## Ccl22 C-C motif chemokine 22 in Mus musculus

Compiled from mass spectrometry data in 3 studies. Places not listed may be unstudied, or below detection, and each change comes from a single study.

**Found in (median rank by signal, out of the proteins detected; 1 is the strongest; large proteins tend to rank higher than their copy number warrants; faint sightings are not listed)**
CD4+ T cells	#3700 of 7100 (1 study)

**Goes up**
anti-IgM + anti-CD40 (40 h) vs naive, in B cells purified from lymph nodes of adult C57BL/6 mice: quantified only in IgM + CD40 (n=3)
CpG vs mock, in MutuDC dendritic cell line from mouse: quantified only in CpG (n=3)
bafilomycin A1 vs mock, in MutuDC dendritic cell line from mouse: quantified only in BafA1 (n=3)